VWFA domain-containing protein (CELE_T19D12.4), Caenorhabditis elegans

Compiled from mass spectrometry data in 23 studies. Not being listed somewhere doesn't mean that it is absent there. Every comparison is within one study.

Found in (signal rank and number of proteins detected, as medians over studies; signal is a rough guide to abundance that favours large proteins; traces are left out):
• young adult  #620 of 3000 (2 studies, 590 to 660)
• intestine  #590 of 2100 (1 study)
• whole animal  #960 of 5000 (3 studies, 920 to 1200)
• whole body  #1200 of 5100 (4 studies, 980 to 1800)
• larva  #1100 of 3300 (1 study)
• whole organism  #1300 of 3800 (7 studies, 380 to 2300)
• L4 larva  #920 of 1700 (1 study)
• adult worm  #1100 of 2100 (1 study)
• dauer larva  #1900 of 3100 (1 study)

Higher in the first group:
• adult day 10 vs adult day 1 — single whole adult Caenorhabditis elegans worms — 2.3x (n=10)
• adult day 10 vs adult day 5 — single whole adult Caenorhabditis elegans worms — 1.7x (n=10)
• UV-B (60 mJ/cm2, 6 h) vs mock treatment — whole L1 larvae of Caenorhabditis elegans (wild type N2) — 2.4x (n=5)
• UV-B (60 mJ/cm2, 6 h) vs mock treatment — whole L1 larvae of Caenorhabditis elegans lin-52(n771) mutants — 2x (n=5)
• L3 larvae (exiting dauer) vs dauer larvae — whole daf-2(e1370) mutant Caenorhabditis elegans larvae — 5.6x (n=3)
• day 6 vs day 0, wild type — insoluble protein aggregates from Caenorhabditis elegans — 58x (n=3)
• day 5 vs day 1 of adulthood, wild type — whole adult C. elegans worms — 1.5x (n=4)
• day 15 vs day 1 of adulthood, wild type — whole adult C. elegans worms — 2.9x (n=4)
• ncl-1 RNAi vs control RNAi at adult day 12 — whole adult Caenorhabditis elegans worms fed E. coli HT115 — 1.6x (n=5)
• adult day 12 vs adult day 2, both control RNAi — whole adult Caenorhabditis elegans worms fed E. coli HT115 — 2.1x (n=5)
• Pseudomonas aeruginosa PA14 infection vs E. coli OP50 in wild-type worms — whole adult Caenorhabditis elegans wild-type N2 worms — quantified only in N2 PA14 (n=5)
• vhl-1(ok161) mutant vs wild type — young adult Caenorhabditis elegans worms — 3.1x (n=3)

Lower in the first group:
• daf-2(e1370) vs wild type, both at day 15 of adulthood — whole adult C. elegans worms — 2.2x (n=4)

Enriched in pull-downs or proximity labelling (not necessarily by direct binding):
• SUTU-7::TurboID pull-down in maco-1 mutant vs SEC-61.B TurboID control — streptavidin pull-downs of biotinylated proteins from whole L4/young adult Caenorhabditis elegans MP3 strain — 2.9x (n=3)

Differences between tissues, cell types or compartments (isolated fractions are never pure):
• gonad vs intestine — Caenorhabditis elegans — quantified only in intestine (n=3)